**Methanococcus maripaludis rpl18e – Large ribosomal subunit protein eL18**

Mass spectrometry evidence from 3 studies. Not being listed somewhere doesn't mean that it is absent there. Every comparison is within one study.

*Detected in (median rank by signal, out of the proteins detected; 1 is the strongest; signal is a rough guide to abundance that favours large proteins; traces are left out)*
cultured cells (Methanococcus maripaludis with Desulfovibrio vulgaris)  #110 of 3000 (1 study)
cultured cells  #130 of 730 (3 studies, 31 to 150)

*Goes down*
syntrophic coculture of Methanococcus maripaludis and Desulfovibrio vulgaris | HR2 coculture sample 300 vs ancestral coculture | 1.6x (n=5)
syntrophic coculture of Methanococcus maripaludis and Desulfovibrio vulgaris | HR2 coculture sample 1000 vs ancestral coculture | 2.6x (n=5)